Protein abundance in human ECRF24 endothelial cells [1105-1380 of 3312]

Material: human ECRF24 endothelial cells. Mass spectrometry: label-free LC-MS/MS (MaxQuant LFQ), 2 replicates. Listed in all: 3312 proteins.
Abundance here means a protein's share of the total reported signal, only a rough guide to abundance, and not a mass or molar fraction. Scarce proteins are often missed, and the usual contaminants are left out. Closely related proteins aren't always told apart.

| rank | gene | description | amount (ppm) | seen in |
| --- | --- | --- | --- | --- |
| 1105 | UGGT1/UGGT2 | UDP-glucose:glycoprotein glucosyltransferase 1 | 93 | 2/2 |
| 1106 | PSPC1 | Paraspeckle component 1 | 93 | 2/2 |
| 1107 | TCEA1/TCEA2 | Transcription elongation factor A protein 1 | 93 | 2/2 |
| 1108 | SCAMP3 | Secretory carrier-associated membrane protein 3 | 93 | 2/2 |
| 1109 | MAPRE2 | Microtubule-associated protein RP/EB family member 2 | 92 | 2/2 |
| 1110 | CHCHD3 | MICOS complex subunit MIC19 | 92 | 2/2 |
| 1111 | ANP32B | Acidic leucine-rich nuclear phosphoprotein 32 family member B | 92 | 2/2 |
| 1112 | AIP | AH receptor-interacting protein | 92 | 2/2 |
| 1113 | RBM4 | RNA-binding protein 4 | 92 | 2/2 |
| 1114 | PFDN6 | Prefoldin subunit 6 | 91 | 2/2 |
| 1115 | API5 | Apoptosis inhibitor 5 | 91 | 2/2 |
| 1116 | PSMB3 | Proteasome subunit beta type-3 | 91 | 2/2 |
| 1117 | GSTK1 | Glutathione S-transferase kappa 1 | 91 | 2/2 |
| 1118 | DNAJC8 | DnaJ homolog subfamily C member 8 | 91 | 2/2 |
| 1119 | MBNL1/MBNL3 | Muscleblind-like protein 1 | 91 | 2/2 |
| 1120 | EIF4E | Eukaryotic translation initiation factor 4E | 91 | 2/2 |
| 1121 | TSFM | Elongation factor Ts, mitochondrial | 91 | 2/2 |
| 1122 | DRG1 | Developmentally-regulated GTP-binding protein 1 | 91 | 2/2 |
| 1123 | FLII | Protein flightless-1 homolog | 91 | 2/2 |
| 1124 | GLG1 | Golgi apparatus protein 1 | 90 | 2/2 |
| 1125 | ACTL6A/ACTL6B | Actin-like protein 6A | 90 | 2/2 |
| 1126 | DLST | Dihydrolipoyllysine-residue succinyltransferase component of 2-oxoglutarate dehydrogenase complex, mitochondrial | 90 | 2/2 |
| 1127 | MTHFD1L | Monofunctional C1-tetrahydrofolate synthase, mitochondrial | 90 | 2/2 |
| 1128 | UMPS | Uridine 5'-monophosphate synthase | 90 | 2/2 |
| 1129 | WDR12 | Ribosome biogenesis protein WDR12 | 89 | 2/2 |
| 1130 | TBCB | Tubulin-folding cofactor B | 89 | 2/2 |
| 1131 | IGF2BP2 | Insulin-like growth factor 2 mRNA-binding protein 2 | 89 | 2/2 |
| 1132 | ADI1 | Acireductone dioxygenase | 89 | 2/2 |
| 1133 | EIF1 | Eukaryotic translation initiation factor 1 | 89 | 2/2 |
| 1134 | UQCRH | Cytochrome b-c1 complex subunit 6, mitochondrial | 89 | 2/2 |
| 1135 | SMAP | Small acidic protein | 89 | 2/2 |
| 1136 | COPS3 | COP9 signalosome complex subunit 3 | 88 | 2/2 |
| 1137 | MANF | Mesencephalic astrocyte-derived neurotrophic factor | 88 | 2/2 |
| 1138 | SLK | STE20-like serine/threonine-protein kinase | 88 | 2/2 |
| 1139 | NAA50 | N-alpha-acetyltransferase 50 | 88 | 2/2 |
| 1140 | NAGK | N-acetyl-D-glucosamine kinase | 88 | 2/2 |
| 1141 | COPS2 | COP9 signalosome complex subunit 2 | 88 | 2/2 |
| 1142 | ADRM1 | Proteasomal ubiquitin receptor ADRM1 | 87 | 2/2 |
| 1143 | GNAI3/GNAO1/GNAT1/… | Guanine nucleotide-binding protein G(i) subunit alpha-3 | 87 | 2/2 |
| 1144 | DNMT1 | DNA (cytosine-5)-methyltransferase 1 | 87 | 2/2 |
| 1145 | CEP170/CEP170P1 | Centrosomal protein of 170 kDa | 87 | 2/2 |
| 1146 | CYB5R3 | NADH-cytochrome b5 reductase 3 | 87 | 2/2 |
| 1147 | PRMT5 | Protein arginine N-methyltransferase 5 | 87 | 2/2 |
| 1148 | MAGED2/TRO | Melanoma-associated antigen D2 | 87 | 2/2 |
| 1149 | PWP1 | Periodic tryptophan protein 1 homolog | 86 | 2/2 |
| 1150 | MAP1LC3B/MAP1LC3B2/MAP1LC3A | Microtubule-associated protein 1 light chain 3 beta | 86 | 2/2 |
| 1151 | PPIH | Peptidyl-prolyl cis-trans isomerase H | 86 | 2/2 |
| 1152 | CYRIB | CYFIP-related Rac1 interactor B | 86 | 2/2 |
| 1153 | GCLM | Glutamate--cysteine ligase regulatory subunit | 86 | 2/2 |
| 1154 | MSH2 | DNA mismatch repair protein Msh2 | 86 | 2/2 |
| 1155 | EMD | Emerin | 86 | 2/2 |
| 1156 | DDT/DDTL | D-dopachrome decarboxylase | 86 | 2/2 |
| 1157 | MTDH | Protein LYRIC | 86 | 2/2 |
| 1158 | TTC1 | Tetratricopeptide repeat protein 1 | 86 | 2/2 |
| 1159 | LRPAP1 | Alpha-2-macroglobulin receptor-associated protein | 86 | 2/2 |
| 1160 | CIAO1 | Probable cytosolic iron-sulfur protein assembly protein CIAO1 | 85 | 2/2 |
| 1161 | EDF1 | Endothelial differentiation-related factor 1 | 85 | 2/2 |
| 1162 | PSMD9 | 26S proteasome non-ATPase regulatory subunit 9 | 85 | 2/2 |
| 1163 | CNN3 | Calponin-3 | 85 | 2/2 |
| 1164 | TIMM44 | Mitochondrial import inner membrane translocase subunit TIM44 | 85 | 2/2 |
| 1165 | FKBP5 | Peptidyl-prolyl cis-trans isomerase FKBP5 | 85 | 2/2 |
| 1166 | METAP1 | Methionine aminopeptidase 1 | 85 | 2/2 |
| 1167 | CBX5 | Chromobox protein homolog 5 | 84 | 2/2 |
| 1168 | CFL2 | Cofilin-2 | 84 | 2/2 |
| 1169 | SNRPA1 | U2 small nuclear ribonucleoprotein A' | 84 | 2/2 |
| 1170 | SRSF11 | Serine/arginine-rich splicing factor 11 | 84 | 2/2 |
| 1171 | SUPT5H | Transcription elongation factor SPT5 | 84 | 2/2 |
| 1172 | ZFR | Zinc finger RNA-binding protein | 84 | 2/2 |
| 1173 | GORASP2 | Golgi reassembly-stacking protein 2 | 84 | 2/2 |
| 1174 | RPA3 | Replication protein A 14 kDa subunit | 84 | 2/2 |
| 1175 | PPIL1 | Peptidyl-prolyl cis-trans isomerase-like 1 | 84 | 2/2 |
| 1176 | NCKAP1/NCKAP1L | Nck-associated protein 1 | 84 | 2/2 |
| 1177 | PRPF6 | Pre-mRNA-processing factor 6 | 84 | 2/2 |
| 1178 | USP7 | Ubiquitin carboxyl-terminal hydrolase 7 | 83 | 2/2 |
| 1179 | CSNK2A2 | Casein kinase II subunit alpha' | 83 | 2/2 |
| 1180 | RASIP1 | Ras-interacting protein 1 | 83 | 2/2 |
| 1181 | PRRC2C | Protein PRRC2C | 83 | 2/2 |
| 1182 | GALK1 | Galactokinase | 83 | 2/2 |
| 1183 | SLC1A5 | Neutral amino acid transporter B(0) | 83 | 2/2 |
| 1184 | GRWD1 | Glutamate-rich WD repeat-containing protein 1 | 83 | 2/2 |
| 1185 | ATP5F1D | ATP synthase F(1) complex subunit delta, mitochondrial | 83 | 2/2 |
| 1186 | PPP5C | Serine/threonine-protein phosphatase 5 | 83 | 2/2 |
| 1187 | ARPC5L | Actin-related protein 2/3 complex subunit 5-like protein | 82 | 2/2 |
| 1188 | CKS1B | Cyclin-dependent kinases regulatory subunit 1 | 82 | 2/2 |
| 1189 | DPP3 | Dipeptidyl peptidase 3 | 82 | 2/2 |
| 1190 | S100A16 | Protein S100-A16 | 82 | 2/2 |
| 1191 | SF3B6 | Splicing factor 3B subunit 6 | 81 | 2/2 |
| 1192 | COX6B1 | Cytochrome c oxidase subunit 6B1 | 81 | 2/2 |
| 1193 | UNC45A | Protein unc-45 homolog A | 80 | 2/2 |
| 1194 | MCTS1 | Malignant T-cell-amplified sequence 1 | 80 | 2/2 |
| 1195 | EEF1E1 | Eukaryotic translation elongation factor 1 epsilon-1 | 80 | 2/2 |
| 1196 | RALA | Ras-related protein Ral-A | 80 | 2/2 |
| 1197 | GNL3 | Guanine nucleotide-binding protein-like 3 | 80 | 2/2 |
| 1198 | MOB1A | MOB kinase activator 1A | 80 | 2/2 |
| 1199 | SMARCC1 | SWI/SNF complex subunit SMARCC1 | 80 | 2/2 |
| 1200 | SUCLG2 | Succinate--CoA ligase [GDP-forming] subunit beta, mitochondrial | 80 | 2/2 |
| 1201 | TOMM70 | Mitochondrial import receptor subunit TOM70 | 80 | 2/2 |
| 1202 | SNX6/SNX32 | Sorting nexin-6 | 79 | 2/2 |
| 1203 | NOSIP | Nitric oxide synthase-interacting protein | 79 | 2/2 |
| 1204 | UFD1 | Ubiquitin recognition factor in ER-associated degradation protein 1 | 79 | 2/2 |
| 1205 | BTF3L4 | Transcription factor BTF3 homolog 4 | 79 | 2/2 |
| 1206 | DNAJB1 | DnaJ homolog subfamily B member 1 | 79 | 2/2 |
| 1207 | ACOT9 | Acyl-coenzyme A thioesterase 9, mitochondrial | 79 | 2/2 |
| 1208 | ZC3H15 | Zinc finger CCCH domain-containing protein 15 | 78 | 2/2 |
| 1209 | ERP44 | Endoplasmic reticulum resident protein 44 | 78 | 2/2 |
| 1210 | P3H1 | Prolyl 3-hydroxylase 1 | 78 | 2/2 |
| 1211 | PPP2R2A/PPP2R2C/PPP2R2B | Serine/threonine-protein phosphatase 2A 55 kDa regulatory subunit B alpha isoform | 78 | 2/2 |
| 1212 | PFKL | ATP-dependent 6-phosphofructokinase, liver type | 78 | 2/2 |
| 1213 | SDHA | Succinate dehydrogenase [ubiquinone] flavoprotein subunit, mitochondrial | 78 | 2/2 |
| 1214 | SRP72 | Signal recognition particle subunit SRP72 | 78 | 2/2 |
| 1215 | ETFB | Electron transfer flavoprotein subunit beta | 78 | 2/2 |
| 1216 | MTHFD2 | Bifunctional methylenetetrahydrofolate dehydrogenase/cyclohydrolase, mitochondrial | 78 | 2/2 |
| 1217 | ADAM9 | Disintegrin and metalloproteinase domain-containing protein 9 | 78 | 2/2 |
| 1218 | ECE1 | Endothelin-converting enzyme 1 | 77 | 2/2 |
| 1219 | ICAM1 | Intercellular adhesion molecule 1 | 77 | 2/2 |
| 1220 | IDH3A | Isocitrate dehydrogenase [NAD] subunit alpha, mitochondrial | 77 | 2/2 |
| 1221 | DNAJB11 | DnaJ homolog subfamily B member 11 | 77 | 2/2 |
| 1222 | TTLL12 | Tubulin--tyrosine ligase-like protein 12 | 77 | 2/2 |
| 1223 | PHF6 | PHD finger protein 6 | 77 | 2/2 |
| 1224 | JAK1 | Tyrosine-protein kinase JAK1 | 77 | 2/2 |
| 1225 | RAB18 | Ras-related protein Rab-18 | 76 | 2/2 |
| 1226 | GPS1 | COP9 signalosome complex subunit 1 | 76 | 2/2 |
| 1227 | GTPBP4 | GTP-binding protein 4 | 76 | 2/2 |
| 1228 | DDX47 | Probable ATP-dependent RNA helicase DDX47 | 76 | 2/2 |
| 1229 | PLRG1 | Pleiotropic regulator 1 | 76 | 2/2 |
| 1230 | WDR77 | Methylosome protein WDR77 | 76 | 2/2 |
| 1231 | UBA3 | NEDD8-activating enzyme E1 catalytic subunit | 76 | 2/2 |
| 1232 | POFUT1 | GDP-fucose protein O-fucosyltransferase 1 | 76 | 2/2 |
| 1233 | PSMB4 | Proteasome subunit beta type-4 | 76 | 2/2 |
| 1234 | GPX1 | Glutathione peroxidase 1 | 76 | 2/2 |
| 1235 | BCAT1 | Branched-chain-amino-acid aminotransferase, cytosolic | 76 | 2/2 |
| 1236 | CLUH | Clustered mitochondria protein homolog | 76 | 2/2 |
| 1237 | B2M | Beta-2-microglobulin | 76 | 2/2 |
| 1238 | ITGA3 | Integrin alpha-3 | 76 | 2/2 |
| 1239 | ARPC1A | Actin-related protein 2/3 complex subunit 1A | 75 | 2/2 |
| 1240 | SNRPA | U1 small nuclear ribonucleoprotein A | 75 | 2/2 |
| 1241 | HM13 | Signal peptide peptidase | 75 | 2/2 |
| 1242 | SPATS2L | SPATS2-like protein | 75 | 2/2 |
| 1243 | KTN1/MARF1 | Kinectin | 74 | 2/2 |
| 1244 | LETM1 | Mitochondrial proton/calcium exchanger protein | 74 | 2/2 |
| 1245 | ATP5PF | ATP synthase peripheral stalk subunit F6, mitochondrial | 74 | 2/2 |
| 1246 | PPAT | Amidophosphoribosyltransferase | 74 | 2/2 |
| 1247 | PDS5A | Sister chromatid cohesion protein PDS5 homolog A | 74 | 2/2 |
| 1248 | NCEH1 | Neutral cholesterol ester hydrolase 1 | 74 | 2/2 |
| 1249 | PTPN1 | Tyrosine-protein phosphatase non-receptor type 1 | 74 | 2/2 |
| 1250 | SEC23IP | SEC23-interacting protein | 74 | 2/2 |
| 1251 | ELAC2 | Zinc phosphodiesterase ELAC protein 2 | 74 | 2/2 |
| 1252 | AP2M1 | AP-2 complex subunit mu | 74 | 2/2 |
| 1253 | RPL26 | Large ribosomal subunit protein uL24 | 74 | 2/2 |
| 1254 | EBNA1BP2 | Probable rRNA-processing protein EBP2 | 73 | 2/2 |
| 1255 | CRIM1 | Cysteine-rich motor neuron 1 protein | 73 | 2/2 |
| 1256 | SPARC | SPARC | 73 | 2/2 |
| 1257 | TMX1 | Thioredoxin-related transmembrane protein 1 | 73 | 2/2 |
| 1258 | TXNDC9 | Thioredoxin domain-containing protein 9 | 73 | 2/2 |
| 1259 | PGM3 | Phosphoacetylglucosamine mutase | 73 | 2/2 |
| 1260 | M6PR | Cation-dependent mannose-6-phosphate receptor | 72 | 2/2 |
| 1261 | TIMM13 | Mitochondrial import inner membrane translocase subunit Tim13 | 72 | 2/2 |
| 1262 | ACBD3 | Golgi resident protein GCP60 | 72 | 2/2 |
| 1263 | CHCHD2/CHCHD2P9 | Coiled-coil-helix-coiled-coil-helix domain-containing protein 2 | 72 | 2/2 |
| 1264 | ATP6V1B2/ATP6V1B1 | V-type proton ATPase subunit B, brain isoform | 72 | 2/2 |
| 1265 | ITGAV | Integrin alpha-V | 72 | 2/2 |
| 1266 | ACO2 | Aconitate hydratase, mitochondrial | 72 | 2/2 |
| 1267 | XPOT | Exportin-T | 72 | 2/2 |
| 1268 | RRP1B | Ribosomal RNA processing protein 1 homolog B | 72 | 2/2 |
| 1269 | PHGDH | D-3-phosphoglycerate dehydrogenase | 72 | 2/2 |
| 1270 | ROCK2 | Rho-associated protein kinase 2 | 72 | 2/2 |
| 1271 | PACSIN2 | Protein kinase C and casein kinase substrate in neurons protein 2 | 72 | 2/2 |
| 1272 | CTSC | Dipeptidyl peptidase 1 | 72 | 2/2 |
| 1273 | PHF5A | PHD finger-like domain-containing protein 5A | 71 | 2/2 |
| 1274 | RAB21 | Ras-related protein Rab-21 | 71 | 2/2 |
| 1275 | MSH6 | DNA mismatch repair protein Msh6 | 71 | 2/2 |
| 1276 | SUGT1 | Protein SGT1 homolog | 71 | 2/2 |
| 1277 | NDRG3 | Protein NDRG3 | 71 | 2/2 |
| 1278 | PABPN1/BCL2L2/PABPN1L | Polyadenylate-binding protein 2 | 71 | 2/2 |
| 1279 | HEATR1 | HEAT repeat-containing protein 1 | 71 | 2/2 |
| 1280 | COPS6 | COP9 signalosome complex subunit 6 | 71 | 2/2 |
| 1281 | PLAA | Phospholipase A-2-activating protein | 70 | 2/2 |
| 1282 | SRPRA | Signal recognition particle receptor subunit alpha | 70 | 2/2 |
| 1283 | ERO1A | ERO1-like protein alpha | 70 | 2/2 |
| 1284 | NUP214 | Nuclear pore complex protein Nup214 | 70 | 2/2 |
| 1285 | AP1G1 | AP-1 complex subunit gamma-1 | 70 | 2/2 |
| 1286 | XPO5 | Exportin-5 | 70 | 2/2 |
| 1287 | VAPB | Vesicle-associated membrane protein-associated protein B/C | 70 | 2/2 |
| 1288 | UCHL5 | Ubiquitin carboxyl-terminal hydrolase isozyme L5 | 70 | 2/2 |
| 1289 | BPNT1 | 3'(2'),5'-bisphosphate nucleotidase 1 | 70 | 2/2 |
| 1290 | GRHPR | Glyoxylate reductase/hydroxypyruvate reductase | 70 | 2/2 |
| 1291 | RPRD1B | Regulation of nuclear pre-mRNA domain-containing protein 1B | 69 | 2/2 |
| 1292 | TM9SF3 | Transmembrane 9 superfamily member 3 | 69 | 2/2 |
| 1293 | LMAN2 | Vesicular integral-membrane protein VIP36 | 69 | 2/2 |
| 1294 | CSTB | Cystatin-B | 69 | 2/2 |
| 1295 | UCHL3 | Ubiquitin carboxyl-terminal hydrolase isozyme L3 | 69 | 2/2 |
| 1296 | RAC2 | Ras-related C3 botulinum toxin substrate 2 | 69 | 2/2 |
| 1297 | PSME1 | Proteasome activator complex subunit 1 | 69 | 2/2 |
| 1298 | PNN | Pinin | 69 | 2/2 |
| 1299 | DDX42 | ATP-dependent RNA helicase DDX42 | 69 | 2/2 |
| 1300 | RPL34 | Large ribosomal subunit protein eL34 | 69 | 1/2 |
| 1301 | TMEM33 | Transmembrane protein 33 | 69 | 2/2 |
| 1302 | DENR | Density-regulated protein | 69 | 2/2 |
| 1303 | QDPR | Dihydropteridine reductase | 69 | 2/2 |
| 1304 | CFHR1/CFHR5 | Complement factor H-related protein 1 | 69 | 1/2 |
| 1305 | THBD | Thrombomodulin | 68 | 1/2 |
| 1306 | AFM | Afamin | 68 | 1/2 |
| 1307 | ARL8B | ADP-ribosylation factor-like protein 8B | 68 | 2/2 |
| 1308 | WDFY1 | WD repeat and FYVE domain-containing protein 1 | 68 | 2/2 |
| 1309 | PRCP | Lysosomal Pro-X carboxypeptidase | 68 | 2/2 |
| 1310 | RBBP9 | Serine hydrolase RBBP9 | 68 | 2/2 |
| 1311 | ITGB3 | Integrin beta-3 | 68 | 2/2 |
| 1312 | RNPS1 | RNA-binding protein with serine-rich domain 1 | 68 | 2/2 |
| 1313 | SRPRB | Signal recognition particle receptor subunit beta | 68 | 2/2 |
| 1314 | PPM1H | Protein phosphatase 1H | 68 | 1/2 |
| 1315 | IKBIP | Inhibitor of nuclear factor kappa-B kinase-interacting protein | 67 | 2/2 |
| 1316 | AAMP | Angio-associated migratory cell protein | 67 | 2/2 |
| 1317 | HSPBP1 | Hsp70-binding protein 1 | 67 | 2/2 |
| 1318 | BZW2 | eIF5-mimic protein 1 | 66 | 2/2 |
| 1319 | CLINT1 | Clathrin interactor 1 | 66 | 2/2 |
| 1320 | SNCA/SNCB | Alpha-synuclein | 66 | 2/2 |
| 1321 | PAPSS1 | Bifunctional 3'-phosphoadenosine 5'-phosphosulfate synthase 1 | 66 | 2/2 |
| 1322 | NIP7 | 60S ribosome subunit biogenesis protein NIP7 homolog | 66 | 2/2 |
| 1323 | GALNT1/GALNT13 | Polypeptide N-acetylgalactosaminyltransferase 1 | 66 | 2/2 |
| 1324 | POP1 | Ribonucleases P/MRP protein subunit POP1 | 65 | 2/2 |
| 1325 | CTBP2 | C-terminal-binding protein 2 | 65 | 2/2 |
| 1326 | TM9SF4 | Transmembrane 9 superfamily member 4 | 65 | 2/2 |
| 1327 | PPFIBP1 | Liprin-beta-1 | 65 | 2/2 |
| 1328 | SMARCA5 | SWI/SNF-related matrix-associated actin-dependent regulator of chromatin subfamily A member 5 | 65 | 2/2 |
| 1329 | AGT | Angiotensinogen | 65 | 1/2 |
| 1330 | EIF2AK2 | Interferon-induced, double-stranded RNA-activated protein kinase | 65 | 2/2 |
| 1331 | PYCR2 | Pyrroline-5-carboxylate reductase 2 | 65 | 2/2 |
| 1332 | YTHDF3 | YTH domain-containing family protein 3 | 64 | 2/2 |
| 1333 | IMPDH1 | Inosine-5'-monophosphate dehydrogenase 1 | 64 | 2/2 |
| 1334 | DIABLO | Diablo IAP-binding mitochondrial protein | 64 | 2/2 |
| 1335 | PDLIM4 | PDZ and LIM domain protein 4 | 64 | 2/2 |
| 1336 | GAR1 | H/ACA ribonucleoprotein complex subunit 1 | 64 | 2/2 |
| 1337 | CTSA | Lysosomal protective protein | 64 | 2/2 |
| 1338 | GTF2I/GTF2IRD2/GTF2IRD2B | General transcription factor II-I | 64 | 1/2 |
| 1339 | PSMB6 | Proteasome subunit beta type-6 | 64 | 1/2 |
| 1340 | HDGFL2 | Hepatoma-derived growth factor-related protein 2 | 63 | 2/2 |
| 1341 | TOMM22 | Mitochondrial import receptor subunit TOM22 homolog | 63 | 2/2 |
| 1342 | RTN3 | Reticulon-3 | 63 | 2/2 |
| 1343 | PLAUR | Urokinase plasminogen activator surface receptor | 63 | 2/2 |
| 1344 | TIAL1 | Nucleolysin TIAR | 63 | 2/2 |
| 1345 | TRIP6 | Thyroid receptor-interacting protein 6 | 63 | 2/2 |
| 1346 | VBP1 | Prefoldin subunit 3 | 63 | 2/2 |
| 1347 | SNX1 | Sorting nexin-1 | 63 | 2/2 |
| 1348 | CNDP2 | Cytosolic non-specific dipeptidase | 63 | 2/2 |
| 1349 | ARL1 | ADP-ribosylation factor-like protein 1 | 63 | 2/2 |
| 1350 | UNC13D | Protein unc-13 homolog D | 62 | 2/2 |
| 1351 | SRP68 | Signal recognition particle subunit SRP68 | 62 | 2/2 |
| 1352 | COMT | Catechol O-methyltransferase | 62 | 2/2 |
| 1353 | CUL4B | Cullin-4B | 62 | 2/2 |
| 1354 | LARP1/LARP1B | La-related protein 1 | 62 | 2/2 |
| 1355 | GRSF1 | G-rich sequence factor 1 | 62 | 2/2 |
| 1356 | SEC61A1/SEC61A2 | Protein transport protein Sec61 subunit alpha isoform 1 | 62 | 2/2 |
| 1357 | PDAP1 | 28 kDa heat- and acid-stable phosphoprotein | 62 | 2/2 |
| 1358 | UBXN1 | UBX domain-containing protein 1 | 62 | 2/2 |
| 1359 | PRPF4 | U4/U6 small nuclear ribonucleoprotein Prp4 | 62 | 2/2 |
| 1360 | PDCD6 | Programmed cell death protein 6 | 62 | 2/2 |
| 1361 | ENAH/EVL | Protein enabled homolog | 61 | 2/2 |
| 1362 | PRPS1 | Ribose-phosphate pyrophosphokinase 1 | 61 | 2/2 |
| 1363 | LYPLA1 | Acyl-protein thioesterase 1 | 61 | 2/2 |
| 1364 | MX1/MX2 | Interferon-induced GTP-binding protein Mx1 | 61 | 1/2 |
| 1365 | DECR1 | 2,4-dienoyl-CoA reductase [(3E)-enoyl-CoA-producing], mitochondrial | 61 | 2/2 |
| 1366 | ECPAS | Proteasome adapter and scaffold protein ECM29 | 61 | 2/2 |
| 1367 | GNAS/GNAL | Guanine nucleotide-binding protein G(s) subunit alpha isoforms short | 61 | 2/2 |
| 1368 | MRPS22 | Small ribosomal subunit protein mS22 | 61 | 2/2 |
| 1369 | IDH3B | Isocitrate dehydrogenase [NAD] subunit beta, mitochondrial | 61 | 2/2 |
| 1370 | WDR5 | WD repeat-containing protein 5 | 61 | 2/2 |
| 1371 | DCTPP1 | dCTP pyrophosphatase 1 | 61 | 2/2 |
| 1372 | ABHD10 | Palmitoyl-protein thioesterase ABHD10, mitochondrial | 61 | 2/2 |
| 1373 | PTPN11 | Tyrosine-protein phosphatase non-receptor type 11 | 61 | 2/2 |
| 1374 | LUZP1 | Leucine zipper protein 1 | 61 | 2/2 |
| 1375 | AXL | Tyrosine-protein kinase receptor UFO | 61 | 2/2 |
| 1376 | HSPG2 | Basement membrane-specific heparan sulfate proteoglycan core protein | 60 | 2/2 |
| 1377 | TXNDC12 | Thioredoxin domain-containing protein 12 | 60 | 2/2 |
| 1378 | LYAR | Cell growth-regulating nucleolar protein | 60 | 2/2 |
| 1379 | SPCS2 | Signal peptidase complex subunit 2 | 60 | 2/2 |
| 1380 | P4HA2 | Prolyl 4-hydroxylase subunit alpha-2 | 60 | 2/2 |